## CTHT_0030150, Nuclear segregation protein (Bfr1)-like protein in Chaetomium thermophilum

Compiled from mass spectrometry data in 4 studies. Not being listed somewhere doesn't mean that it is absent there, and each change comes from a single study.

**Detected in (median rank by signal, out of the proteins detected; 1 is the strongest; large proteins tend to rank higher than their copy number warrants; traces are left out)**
mycelium; no. 310 of 3700 (1 study)
cultured cells; no. 380 of 5000 (1 study)

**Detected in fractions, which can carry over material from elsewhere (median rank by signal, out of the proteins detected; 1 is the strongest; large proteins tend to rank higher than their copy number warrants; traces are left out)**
cultured cells, high-molecular-weight SEC fractions; no. 180 of 3000 (1 study)

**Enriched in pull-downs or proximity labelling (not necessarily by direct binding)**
SND3-TwinStrep/CCDC47-FLAG pull-down vs wild-type control pull-down, in anti-FLAG pull-downs from Chaetomium thermophilum membranes: 3.3-fold (n=4)
SND3-TwinStrep/CCDC47-FLAG pull-down vs wild-type control pull-down, both in the ribosome-pellet fraction, in ribosome-pellet fraction of anti-FLAG pull-downs from Chaetomium thermophilum membranes: 2.7-fold (n=4)